Title: SRL2 (Protein SRL2) in Saccharomyces cerevisiae [Q12020]

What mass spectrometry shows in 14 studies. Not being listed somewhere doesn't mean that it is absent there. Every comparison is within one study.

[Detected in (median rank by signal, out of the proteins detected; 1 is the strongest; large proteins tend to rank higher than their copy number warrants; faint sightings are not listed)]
* cultured cells; #2200 of 4000 (8 studies, middle half 2000 to 2600)

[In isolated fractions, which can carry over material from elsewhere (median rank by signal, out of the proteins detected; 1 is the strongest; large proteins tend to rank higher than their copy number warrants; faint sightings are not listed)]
* cultured cells, chromatin; #750 of 4600 (1 study)

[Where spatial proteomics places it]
* nucleus; yeast cells

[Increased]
* Saccharomyces cerevisiae chemostat cultures at dilution rate 0.2 per hour; nitrogen limitation (C/N 50) vs carbon limitation: 1.3-fold (n=2)
* Saccharomyces cerevisiae cells in culture, treated with bortezomib; heat stress 37 °C for 30 min vs 25 °C, both with bortezomib: 1.9-fold (n=3)

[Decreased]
* chromatin fraction of alpha-factor G1-arrested Saccharomyces cerevisiae cells; Zeocin vs untreated, in wild-type cells: 2-fold (n=3)

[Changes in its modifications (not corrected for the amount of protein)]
* S139 phosphorylation (Q12020): Saccharomyces cerevisiae BY4741 cells; starvation vs exponential growth: 5.3-fold higher (n=2)